## APZ42_017131 (SH3 domain-binding glutamic acid-rich 3-like protein), Daphnia magna

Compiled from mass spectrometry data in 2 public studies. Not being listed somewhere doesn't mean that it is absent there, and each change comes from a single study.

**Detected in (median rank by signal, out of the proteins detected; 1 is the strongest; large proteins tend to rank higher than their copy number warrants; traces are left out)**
* gut [no. 1000 of 5000 (1 study)]
* whole body [no. 1200 of 4400 (1 study)]
* whole organism [no. 1500 of 2300 (1 study)]